Title: SET5, Histone-lysine N-methyltransferase SET5, Saccharomyces cerevisiae

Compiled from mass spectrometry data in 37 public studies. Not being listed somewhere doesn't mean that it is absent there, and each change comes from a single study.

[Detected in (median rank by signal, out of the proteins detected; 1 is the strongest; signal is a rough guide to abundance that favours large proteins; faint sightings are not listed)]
- cultured cells [rank 2200 of 3800 (34 studies, middle half 1700 to 2400)]

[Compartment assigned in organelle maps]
- cytosol [yeast cells]

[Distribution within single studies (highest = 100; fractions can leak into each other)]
- fractions of cultured cells: crude membranes 100, whole 85, carbonate-washed membranes 38, ER membranes, Rtn1 immunoisolation 27
- fractions of cultured cells: 78,000 g pellet 100, cytosol 53, 24,000 g pellet 30, 12,000 g pellet 12, down to 1,000 g pellet 6

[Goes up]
- formaldehyde cross-linked total lysate (low-speed clarified) of Saccharomyces cerevisiae cells expressing Myc-tagged Tpk3; heat stress (39 C) vs unstressed: 1.8× (n=3)

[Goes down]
- whole cells of Saccharomyces cerevisiae strain BY4741; oleate vs glucose as carbon source: 1.5× (n=4)

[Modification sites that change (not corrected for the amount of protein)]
- S458 phosphorylation (P38890): Saccharomyces cerevisiae cells grown in SD medium; 8 days of starvation vs exponential growth, both untreated: quantified only in day 8 untreated (n=3)
- S458 phosphorylation (P38890): Saccharomyces cerevisiae cells grown in SD medium; heat shock vs exponential growth, both untreated: quantified only in heat shock untreated (n=3)
- S476 phosphorylation (P38890): Saccharomyces cerevisiae cells grown in synthetic dextrose complete medium; rapamycin for 1 h vs untreated, in npr1 deletion cells: 3× lower (n=3)
- S476 phosphorylation (P38890): Saccharomyces cerevisiae wild-type cells grown in synthetic dextrose complete medium; nitrogen starvation vs exponential growth, wild type: 3× lower (n=6)
- S517 and/or S520 phosphorylation (P38890): Saccharomyces cerevisiae wild-type cells grown in synthetic dextrose complete medium; nitrogen starvation vs exponential growth, wild type: 1.9× lower (n=6)